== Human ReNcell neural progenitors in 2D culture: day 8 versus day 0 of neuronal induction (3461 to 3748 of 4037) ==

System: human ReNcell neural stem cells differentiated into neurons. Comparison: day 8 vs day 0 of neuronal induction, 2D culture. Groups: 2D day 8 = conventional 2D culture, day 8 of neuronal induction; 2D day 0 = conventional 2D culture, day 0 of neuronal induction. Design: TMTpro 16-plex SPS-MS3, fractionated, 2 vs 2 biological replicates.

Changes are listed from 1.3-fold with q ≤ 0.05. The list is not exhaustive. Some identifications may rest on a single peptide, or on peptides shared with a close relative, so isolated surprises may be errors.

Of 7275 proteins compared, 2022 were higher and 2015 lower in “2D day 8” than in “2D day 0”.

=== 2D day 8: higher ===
• Syntaxin-17 (STX17) — 1.5×, 2/2 agree
• Alpha-1,3/1,6-mannosyltransferase ALG2 (ALG2) — 1.5×, 2/2 agree
• Armadillo repeat-containing protein 10 (ARMC10) — 1.5×, 2/2 agree
• Rho GTPase-activating protein 1 (ARHGAP1) — 1.5×, 2/2 agree
• Endoplasmic reticulum transmembrane helix translocase (ATP13A1) — 1.4×, 2/2 agree
• Vacuolar protein sorting-associated protein 37B (VPS37B) — 1.4×, 2/2 agree
• Dynactin subunit 6 (DCTN6) — 1.4×, 2/2 agree
• KICSTOR complex protein SZT2 (SZT2) — 1.4×, 2/2 agree
• Ubiquitin domain-containing protein 2 (UBTD2) — 1.4×, 2/2 agree
• Sorting nexin-21 (SNX21) — 1.4×, 2/2 agree
• NEDD8 ultimate buster 1 (NUB1) — 1.4×, 2/2 agree
• Calcium-binding and coiled-coil domain-containing protein 1 (CALCOCO1) — 1.4×, 2/2 agree
• Ras-related protein Rab-5C (RAB5C) — 1.4×, 2/2 agree
• cAMP-dependent protein kinase type II-beta regulatory subunit (PRKAR2B) — 1.4×, 2/2 agree
• 7-dehydrocholesterol reductase (DHCR7) — 1.4×, 2/2 agree
• Protein phosphatase 1 regulatory subunit 7 (PPP1R7) — 1.4×, 2/2 agree
• Rap1 GTPase-activating protein 1 (RAP1GAP) — 1.4×, 2/2 agree
• Peroxisomal targeting signal 1 receptor (PEX5) — 1.4×, 2/2 agree
• Kinesin heavy chain isoform 5C (KIF5C) — 1.4×, 2/2 agree
• Nck-associated protein 1 (NCKAP1) — 1.4×, 2/2 agree
• Ubiquitin-like modifier-activating enzyme ATG7 (ATG7) — 1.4×, 2/2 agree
• Nuclear transport factor 2 (NUTF2) — 1.4×, 2/2 agree
• Ubiquitin carboxyl-terminal hydrolase 46 (USP46) — 1.4×, 2/2 agree
• Hyccin (HYCC1) — 1.4×, 2/2 agree
• N(6)-adenosine-methyltransferase non-catalytic subunit METTL14 (METTL14) — 1.4×, 2/2 agree
• Arylsulfatase K (ARSK) — 1.4×, 2/2 agree
• V-type proton ATPase subunit D (ATP6V1D) — 1.4×, 2/2 agree
• MAP kinase-activated protein kinase 2 (MAPKAPK2) — 1.4×, 2/2 agree
• Thiopurine S-methyltransferase (TPMT) — 1.4×, 2/2 agree
• Transportin-2 (TNPO2) — 1.4×, 2/2 agree
• Microtubule-associated protein 4 (MAP4) — 1.4×, 2/2 agree
• Chaperone Ric-8A (RIC8A) — 1.4×, 2/2 agree
• Iron-sulfur cluster assembly factor IBA57, mitochondrial (IBA57) — 1.4×, 2/2 agree
• Quinone oxidoreductase PIG3 (TP53I3) — 1.4×, 2/2 agree
• Inhibitor of nuclear factor kappa-B kinase subunit beta (IKBKB) — 1.4×, 2/2 agree
• Phosducin-like protein (PDCL) — 1.4×, 2/2 agree
• Calreticulin (CALR) — 1.4×, 2/2 agree
• Alpha-aminoadipic semialdehyde synthase, mitochondrial (AASS) — 1.4×, 2/2 agree
• NSFL1 cofactor p47 (NSFL1C) — 1.4×, 2/2 agree
• N-myc-interactor (NMI) — 1.4×, 2/2 agree
• Cystathionine gamma-lyase (CTH) — 1.4×, 2/2 agree
• Protein S100-A16 (S100A16) — 1.4×, 2/2 agree
• Vacuolar protein sorting-associated protein 28 homolog (VPS28) — 1.4×, 2/2 agree
• Ras-related protein Rap-1b (RAP1B) — 1.4×, 2/2 agree
• Vimentin (VIM) — 1.4×, 2/2 agree
• EF-hand calcium-binding domain-containing protein 14 (EFCAB14) — 1.4×, 2/2 agree
• Glucosamine-6-phosphate deaminase 2 (GNPDA2) — 1.4×, 2/2 agree
• Early endosome antigen 1 (EEA1) — 1.4×, 2/2 agree
• Ubiquitin conjugation factor E4 A (UBE4A) — 1.4×, 2/2 agree
• 3-ketodihydrosphingosine reductase (KDSR) — 1.4×, 2/2 agree
• Ubiquitin-fold modifier 1 (UFM1) — 1.4×, 2/2 agree
• AKT-interacting protein (AKTIP) — 1.4×, 2/2 agree
• Mitochondrial fission regulator 1-like (MTFR1L) — 1.4×, 2/2 agree
• Isovaleryl-CoA dehydrogenase, mitochondrial (IVD) — 1.4×, 2/2 agree
• Spectrin beta chain, non-erythrocytic 2 (SPTBN2) — 1.4×, 2/2 agree
• Protein piccolo (PCLO) — 1.4×, 2/2 agree
• Voltage-dependent calcium channel subunit alpha-2/delta-1 (CACNA2D1) — 1.4×, 2/2 agree
• Putative E3 ubiquitin-protein ligase UNKL (UNKL) — 1.4×, 2/2 agree
• Importin-13 (IPO13) — 1.4×, 2/2 agree
• UBX domain-containing protein 2B (UBXN2B) — 1.4×, 2/2 agree
• Tight junction protein 1 (TJP1) — 1.4×, 2/2 agree
• Cysteine protease ATG4A (ATG4A) — 1.4×, 2/2 agree
• Peroxiredoxin-1 (PRDX1) — 1.4×, 2/2 agree
• Cytochrome P450 2U1 (CYP2U1) — 1.4×, 2/2 agree
• SLIT-ROBO Rho GTPase-activating protein 2C (SRGAP2C) — 1.4×, 2/2 agree
• Intracellular hyaluronan-binding protein 4 (HABP4) — 1.4×, 2/2 agree
• Serine/threonine-protein kinase TAO1 (TAOK1) — 1.4×, 2/2 agree
• UBX domain-containing protein 4 (UBXN4) — 1.4×, 2/2 agree
• Vacuolar protein sorting-associated protein 52 homolog (VPS52) — 1.4×, 2/2 agree
• Protein-L-histidine N-pros-methyltransferase (METTL9) — 1.4×, 2/2 agree
• Nuclease EXOG, mitochondrial (EXOG) — 1.4×, 2/2 agree
• Neutral cholesterol ester hydrolase 1 (NCEH1) — 1.4×, 2/2 agree
• Protein S100-A13 (S100A13) — 1.4×, 2/2 agree
• Core histone macro-H2A.1 (MACROH2A1) — 1.4×, 2/2 agree
• RalBP1-associated Eps domain-containing protein 1 (REPS1) — 1.4×, 2/2 agree
• Phosphatidylinositol 5-phosphate 4-kinase type-2 alpha (PIP4K2A) — 1.4×, 2/2 agree
• Nuclear receptor coactivator 1 (NCOA1) — 1.4×, 2/2 agree
• Cadherin-4 (CDH4) — 1.4×, 2/2 agree
• Sodium/hydrogen exchanger 6 (SLC9A6) — 1.4×, 2/2 agree
• Calpain small subunit 1 (CAPNS1) — 1.4×, 2/2 agree
• AP-2 complex subunit mu (AP2M1) — 1.4×, 2/2 agree
• NADPH--cytochrome P450 reductase (POR) — 1.4×, 2/2 agree
• Paired box protein Pax-6 (PAX6) — 1.4×, 2/2 agree
• FERM domain-containing protein 4A (FRMD4A) — 1.4×, 2/2 agree
• GRIP1-associated protein 1 (GRIPAP1) — 1.4×, 2/2 agree
• Homocysteine-responsive endoplasmic reticulum-resident ubiquitin-like domain member 2 protein (HERPUD2) — 1.4×, 2/2 agree
• 3',5'-cyclic-AMP phosphodiesterase 4B (PDE4B) — 1.4×, 2/2 agree
• Protein FAM177A1 (FAM177A1) — 1.4×, 2/2 agree
• Oxysterol-binding protein 1 (OSBP) — 1.4×, 2/2 agree
• ATPase inhibitor, mitochondrial (ATP5IF1) — 1.4×, 2/2 agree
• Uveal autoantigen with coiled-coil domains and ankyrin repeats (UACA) — 1.4×, 2/2 agree
• Threonine synthase-like 1 (THNSL1) — 1.4×, 2/2 agree
• Ras-related C3 botulinum toxin substrate 1 (RAC1) — 1.4×, 2/2 agree
• Intraflagellar transport protein 172 homolog (IFT172) — 1.4×, 2/2 agree
• BRISC and BRCA1-A complex member 2 (BABAM2) — 1.4×, 2/2 agree
• Quinone oxidoreductase-like protein 1 (CRYZL1) — 1.4×, 2/2 agree
• Diphosphomevalonate decarboxylase (MVD) — 1.4×, 2/2 agree
• WD repeat domain phosphoinositide-interacting protein 3 (WDR45B) — 1.4×, 2/2 agree
• Leucine-rich repeat-containing protein 1 (LRRC1) — 1.4×, 2/2 agree
• STAM-binding protein (STAMBP) — 1.4×, 2/2 agree
• NF-kappa-B inhibitor-interacting Ras-like protein 2 (NKIRAS2) — 1.4×, 2/2 agree
• CAP-Gly domain-containing linker protein 1 (CLIP1) — 1.4×, 2/2 agree
• 3-hydroxyisobutyryl-CoA hydrolase, mitochondrial (HIBCH) — 1.4×, 2/2 agree
• Protein SCAI (SCAI) — 1.4×, 2/2 agree
• FK506-binding protein 15 (FKBP15) — 1.4×, 2/2 agree
• 5'(3')-deoxyribonucleotidase, cytosolic type (NT5C) — 1.4×, 2/2 agree
• Ras-related protein Rab-24 (RAB24) — 1.4×, 2/2 agree
• Arginase-1 (ARG1) — 1.4×, 2/2 agree
• COMM domain-containing protein 5 (COMMD5) — 1.4×, 2/2 agree
• NADPH:adrenodoxin oxidoreductase, mitochondrial (FDXR) — 1.4×, 2/2 agree
• Vacuolar protein sorting-associated protein 41 homolog (VPS41) — 1.4×, 2/2 agree
• Unconventional myosin-Vb (MYO5B) — 1.4×, 2/2 agree
• Serpin B9 (SERPINB9) — 1.4×, 2/2 agree
• Heat shock factor-binding protein 1 (HSBP1) — 1.4×, 2/2 agree
• TP53-binding protein 1 (TP53BP1) — 1.4×, 2/2 agree
• Glutathione hydrolase 7 (GGT7) — 1.4×, 2/2 agree
• Ras-related GTP-binding protein C (RRAGC) — 1.4×, 2/2 agree
• Protein DOP1B (DOP1B) — 1.4×, 2/2 agree
• Succinate--CoA ligase [GDP-forming] subunit beta, mitochondrial (SUCLG2) — 1.4×, 2/2 agree
• DNA polymerase beta (POLB) — 1.4×, 2/2 agree
• E3 ubiquitin-protein ligase RNF123 (RNF123) — 1.4×, 2/2 agree
• Cullin-7 (CUL7) — 1.4×, 2/2 agree
• Vacuolar protein sorting-associated protein 45 (VPS45) — 1.4×, 2/2 agree
• LIX1-like protein (LIX1L) — 1.4×, 2/2 agree
• Molybdopterin synthase sulfur carrier subunit (MOCS2) — 1.4×, 2/2 agree
• Cold-inducible RNA-binding protein (CIRBP) — 1.4×, 2/2 agree
• Sorting nexin-8 (SNX8) — 1.4×, 2/2 agree
• Alpha-parvin (PARVA) — 1.4×, 2/2 agree
• Striatin-interacting protein 1 (STRIP1) — 1.4×, 2/2 agree
• Probable bifunctional dTTP/UTP pyrophosphatase/methyltransferase protein (ASMTL) — 1.4×, 2/2 agree
• Alpha-soluble NSF attachment protein (NAPA) — 1.4×, 2/2 agree
• ADP-ribosylation factor-like protein 5A (ARL5A) — 1.4×, 2/2 agree
• DnaJ homolog subfamily B member 4 (DNAJB4) — 1.4×, 2/2 agree
• Sorting nexin-12 (SNX12) — 1.4×, 2/2 agree
• Protein NOXP20 (FAM114A1) — 1.4×, 2/2 agree
• Ras-related protein Rab-36 (RAB36) — 1.4×, 2/2 agree
• Uracil phosphoribosyltransferase homolog (UPRT) — 1.4×, 2/2 agree
• Protein MANBAL (MANBAL) — 1.4×, 2/2 agree
• Peptidyl-prolyl cis-trans isomerase FKBP9 (FKBP9) — 1.4×, 2/2 agree
• Retinol dehydrogenase 14 (RDH14) — 1.4×, 2/2 agree
• Coiled-coil and C2 domain-containing protein 1B (CC2D1B) — 1.4×, 2/2 agree
• Vacuolar protein sorting-associated protein 11 homolog (VPS11) — 1.4×, 2/2 agree
• Small glutamine-rich tetratricopeptide repeat-containing protein beta (SGTB) — 1.4×, 2/2 agree
• Alpha-synuclein (SNCA) — 1.4×, 2/2 agree

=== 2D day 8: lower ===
• DnaJ homolog subfamily C member 8 (DNAJC8) — 1.4×, 2/2 agree
• Small ribosomal subunit protein mS34 (MRPS34) — 1.4×, 2/2 agree
• Phosphatidate cytidylyltransferase, mitochondrial (TAMM41) — 1.4×, 2/2 agree
• SS18-like protein 2 (SS18L2) — 1.4×, 2/2 agree
• Chromosome alignment-maintaining phosphoprotein 1 (CHAMP1) — 1.4×, 2/2 agree
• Elongation factor 1-delta (EEF1D) — 1.4×, 2/2 agree
• Rho guanine nucleotide exchange factor 10 (ARHGEF10) — 1.4×, 2/2 agree
• Interferon regulatory factor 2-binding protein 1 (IRF2BP1) — 1.4×, 2/2 agree
• BTB/POZ domain-containing protein KCTD20 (KCTD20) — 1.4×, 2/2 agree
• Eukaryotic translation initiation factor 2 subunit 2 (EIF2S2) — 1.4×, 2/2 agree
• Arfaptin-1 (ARFIP1) — 1.4×, 2/2 agree
• DNA repair protein XRCC4 (XRCC4) — 1.4×, 2/2 agree
• Non-POU domain-containing octamer-binding protein (NONO) — 1.4×, 2/2 agree
• Integrator complex subunit 7 (INTS7) — 1.4×, 2/2 agree
• Serine/threonine-protein kinase tousled-like 2 (TLK2) — 1.4×, 2/2 agree
• 5-formyltetrahydrofolate cyclo-ligase (MTHFS) — 1.4×, 2/2 agree
• E3 SUMO-protein ligase RanBP2 (RANBP2) — 1.4×, 2/2 agree
• Heterogeneous nuclear ribonucleoprotein U (HNRNPU) — 1.4×, 2/2 agree
• Nucleoside diphosphate kinase B (NME2) — 1.4×, 2/2 agree
• OTU domain-containing protein 4 (OTUD4) — 1.4×, 2/2 agree
• Glomulin (GLMN) — 1.4×, 2/2 agree
• Large ribosomal subunit protein uL11m (MRPL11) — 1.4×, 2/2 agree
• Zinc finger CCCH domain-containing protein 14 (ZC3H14) — 1.4×, 2/2 agree
• Probable ATP-dependent RNA helicase DDX46 (DDX46) — 1.4×, 2/2 agree
• Chloride intracellular channel protein 4 (CLIC4) — 1.4×, 2/2 agree
• PHD finger protein 12 (PHF12) — 1.4×, 2/2 agree
• Cleavage and polyadenylation specificity factor subunit 6 (CPSF6) — 1.4×, 2/2 agree
• Receptor-type tyrosine-protein phosphatase N2 (PTPRN2) — 1.4×, 2/2 agree
• E3 ubiquitin-protein ligase RNF216 (RNF216) — 1.4×, 2/2 agree
• mRNA export factor GLE1 (GLE1) — 1.4×, 2/2 agree
• Cell division cycle 5-like protein (CDC5L) — 1.4×, 2/2 agree
• Pinin (PNN) — 1.4×, 2/2 agree
• E3 ubiquitin-protein ligase RNF220 (RNF220) — 1.4×, 2/2 agree
• FK506-binding protein-like (FKBPL) — 1.4×, 2/2 agree
• Serine hydroxymethyltransferase, cytosolic (SHMT1) — 1.4×, 2/2 agree
• POZ-, AT hook-, and zinc finger-containing protein 1 (PATZ1) — 1.4×, 2/2 agree
• Large ribosomal subunit protein uL30 (RPL7) — 1.4×, 2/2 agree
• General transcription factor 3C polypeptide 1 (GTF3C1) — 1.4×, 2/2 agree
• U4/U6 small nuclear ribonucleoprotein Prp31 (PRPF31) — 1.4×, 2/2 agree
• m-AAA protease-interacting protein 1, mitochondrial (MAIP1) — 1.4×, 2/2 agree
• Selenoprotein H (SELENOH) — 1.4×, 2/2 agree
• Large ribosomal subunit protein bL9m (MRPL9) — 1.4×, 2/2 agree
• Heterogeneous nuclear ribonucleoprotein D0 (HNRNPD) — 1.4×, 2/2 agree
• Serine/threonine-protein phosphatase 4 regulatory subunit 3A (PPP4R3A) — 1.4×, 2/2 agree
• Small ribosomal subunit protein uS15m (MRPS15) — 1.4×, 2/2 agree
• Ran-binding protein 9 (RANBP9) — 1.4×, 2/2 agree
• Mediator of RNA polymerase II transcription subunit 21 (MED21) — 1.4×, 2/2 agree
• HAUS augmin-like complex subunit 1 (HAUS1) — 1.4×, 2/2 agree
• Succinate dehydrogenase [ubiquinone] flavoprotein subunit, mitochondrial (SDHA) — 1.4×, 2/2 agree
• N-alpha-acetyltransferase 40 (NAA40) — 1.4×, 2/2 agree
• Transcription elongation regulator 1 (TCERG1) — 1.4×, 2/2 agree
• U4/U6 small nuclear ribonucleoprotein Prp3 (PRPF3) — 1.4×, 2/2 agree
• Leucine-rich repeat-containing protein 41 (LRRC41) — 1.4×, 2/2 agree
• Prefoldin subunit 1 (PFDN1) — 1.4×, 2/2 agree
• Far upstream element-binding protein 2 (KHSRP) — 1.4×, 2/2 agree
• WD40 repeat-containing protein SMU1 (SMU1) — 1.4×, 2/2 agree
• Nucleoporin NUP35 (NUP35) — 1.4×, 2/2 agree
• Heterogeneous nuclear ribonucleoprotein H (HNRNPH1) — 1.4×, 2/2 agree
• tRNA methyltransferase 10 homolog C (TRMT10C) — 1.4×, 2/2 agree
• Glucose-induced degradation protein 8 homolog (GID8) — 1.4×, 2/2 agree
• Histone acetyltransferase KAT6A (KAT6A) — 1.4×, 2/2 agree
• Mitochondrial tRNA-specific 2-thiouridylase 1 (TRMU) — 1.4×, 2/2 agree
• Protein LSM14 homolog B (LSM14B) — 1.4×, 2/2 agree
• Ferritin heavy chain (FTH1) — 1.4×, 2/2 agree
• Calcineurin-binding protein cabin-1 (CABIN1) — 1.4×, 2/2 agree
• Adenylate kinase 9 (AK9) — 1.4×, 2/2 agree
• Cleavage and polyadenylation specificity factor subunit 7 (CPSF7) — 1.4×, 2/2 agree
• GATA zinc finger domain-containing protein 1 (GATAD1) — 1.4×, 2/2 agree
• Eukaryotic translation initiation factor 2 subunit 1 (EIF2S1) — 1.4×, 2/2 agree
• C1GALT1-specific chaperone 1 (C1GALT1C1) — 1.4×, 2/2 agree
• Splicing factor, suppressor of white-apricot homolog (SFSWAP) — 1.4×, 2/2 agree
• Small nuclear ribonucleoprotein Sm D2 (SNRPD2) — 1.4×, 2/2 agree
• rRNA 2'-O-methyltransferase fibrillarin (FBL) — 1.4×, 2/2 agree
• Protein PRR14L (PRR14L) — 1.4×, 2/2 agree
• Lysine-specific demethylase 9 (RSBN1) — 1.4×, 2/2 agree
• Pantothenate kinase 3 (PANK3) — 1.4×, 2/2 agree
• Proline-rich AKT1 substrate 1 (AKT1S1) — 1.4×, 2/2 agree
• Phosphatidylinositol transfer protein beta isoform (PITPNB) — 1.4×, 2/2 agree
• RNA-binding region-containing protein 3 (RNPC3) — 1.4×, 2/2 agree
• Arginine and glutamate-rich protein 1 (ARGLU1) — 1.4×, 2/2 agree
• Serine/threonine-protein kinase 24 (STK24) — 1.4×, 2/2 agree
• Prefoldin subunit 4 (PFDN4) — 1.4×, 2/2 agree
• Uridine phosphorylase 1 (UPP1) — 1.4×, 2/2 agree
• Nucleolar transcription factor 1 (UBTF) — 1.4×, 2/2 agree
• HAUS augmin-like complex subunit 3 (HAUS3) — 1.4×, 2/2 agree
• Coatomer subunit zeta-1 (COPZ1) — 1.4×, 2/2 agree
• Serine/arginine repetitive matrix protein 2 (SRRM2) — 1.4×, 2/2 agree
• Mitochondrial import receptor subunit TOM22 homolog (TOMM22) — 1.4×, 2/2 agree
• Serine/threonine-protein kinase PRP4 homolog (PRP4K) — 1.4×, 2/2 agree
• tRNA (guanine(37)-N(1))-methyltransferase (TRMT5) — 1.4×, 2/2 agree
• Large ribosomal subunit protein uL1m (MRPL1) — 1.4×, 2/2 agree
• Thioredoxin reductase 1, cytoplasmic (TXNRD1) — 1.4×, 2/2 agree
• Serine/arginine-rich splicing factor 2 (SRSF2) — 1.4×, 2/2 agree
• Calcium and integrin-binding protein 1 (CIB1) — 1.4×, 2/2 agree
• RNA-binding protein 10 (RBM10) — 1.4×, 2/2 agree
• Male-enhanced antigen 1 (MEA1) — 1.4×, 2/2 agree
• Dynamin-binding protein (DNMBP) — 1.4×, 2/2 agree
• Protein AAR2 homolog (AAR2) — 1.4×, 2/2 agree
• E3 ubiquitin-protein ligase ZFP91 (ZFP91) — 1.4×, 2/2 agree
• Sestrin-2 (SESN2) — 1.4×, 2/2 agree
• Serine/threonine-protein kinase Nek6 (NEK6) — 1.4×, 2/2 agree
• Large ribosomal subunit protein bL36m (MRPL36) — 1.4×, 2/2 agree
• THO complex subunit 4 (ALYREF) — 1.4×, 2/2 agree
• E3 ubiquitin-protein ligase RBBP6 (RBBP6) — 1.4×, 2/2 agree
• Threonine--tRNA ligase, mitochondrial (TARS2) — 1.4×, 2/2 agree
• CDK2-associated and cullin domain-containing protein 1 (CACUL1) — 1.4×, 2/2 agree
• Endosome-associated-trafficking regulator 1 (ENTR1) — 1.4×, 2/2 agree
• Hsp90 co-chaperone Cdc37 (CDC37) — 1.4×, 2/2 agree
• Large ribosomal subunit protein uL30m (MRPL30) — 1.4×, 2/2 agree
• Insulin-like growth factor 2 mRNA-binding protein 3 (IGF2BP3) — 1.4×, 2/2 agree
• ATP-dependent Clp protease proteolytic subunit, mitochondrial (CLPP) — 1.4×, 2/2 agree
• Ankyrin repeat and LEM domain-containing protein 2 (ANKLE2) — 1.4×, 2/2 agree
• CD2-associated protein (CD2AP) — 1.4×, 2/2 agree
• Plastin-3 (PLS3) — 1.4×, 2/2 agree
• Vigilin (HDLBP) — 1.4×, 2/2 agree
• Negative elongation factor A (NELFA) — 1.4×, 2/2 agree
• Chromodomain-helicase-DNA-binding protein 8 (CHD8) — 1.4×, 2/2 agree
• Presequence protease, mitochondrial (PITRM1) — 1.4×, 2/2 agree
• Leucine-rich repeat-containing G-protein coupled receptor 5 (LGR5) — 1.4×, 2/2 agree
• 52 kDa repressor of the inhibitor of the protein kinase (THAP12) — 1.4×, 2/2 agree
• Sodium bicarbonate cotransporter 3 (SLC4A7) — 1.4×, 2/2 agree
• m7GpppX diphosphatase (DCPS) — 1.4×, 2/2 agree
• Protein adenylyltransferase SelO, mitochondrial (SELENOO) — 1.4×, 2/2 agree
• Double-strand-break repair protein rad21 homolog (RAD21) — 1.4×, 2/2 agree
• tRNA wybutosine-synthesizing protein 4 (LCMT2) — 1.4×, 2/2 agree
• Small ribosomal subunit protein uS17 (RPS11) — 1.4×, 2/2 agree
• Pre-mRNA-processing-splicing factor 8 (PRPF8) — 1.4×, 2/2 agree
• Transcription factor SPT20 homolog (SUPT20H) — 1.4×, 2/2 agree
• Microfibrillar-associated protein 1 (MFAP1) — 1.4×, 2/2 agree
• Pseudouridylate synthase TRUB1 (TRUB1) — 1.4×, 2/2 agree
• Coatomer subunit delta (ARCN1) — 1.4×, 2/2 agree
• Tuftelin-interacting protein 11 (TFIP11) — 1.4×, 2/2 agree
• NADH dehydrogenase [ubiquinone] iron-sulfur protein 8, mitochondrial (NDUFS8) — 1.4×, 2/2 agree
• MAP kinase-interacting serine/threonine-protein kinase 1 (MKNK1) — 1.4×, 2/2 agree
• Poly(rC)-binding protein 3 (PCBP3) — 1.4×, 2/2 agree
• Protein prenyltransferase alpha subunit repeat-containing protein 1 (PTAR1) — 1.4×, 2/2 agree
• Enhancer of rudimentary homolog (ERH) — 1.4×, 2/2 agree
• Heterogeneous nuclear ribonucleoprotein A1 (HNRNPA1) — 1.4×, 2/2 agree
• Protein fantom (RPGRIP1L) — 1.4×, 2/2 agree
• Large ribosomal subunit protein uL2m (MRPL2) — 1.4×, 2/2 agree
• RNA-binding protein 42 (RBM42) — 1.4×, 2/2 agree
• Small ribosomal subunit protein uS9 (RPS16) — 1.4×, 2/2 agree
• Nucleolar complex protein 3 homolog (NOC3L) — 1.4×, 2/2 agree
• AT-rich interactive domain-containing protein 4A (ARID4A) — 1.4×, 2/2 agree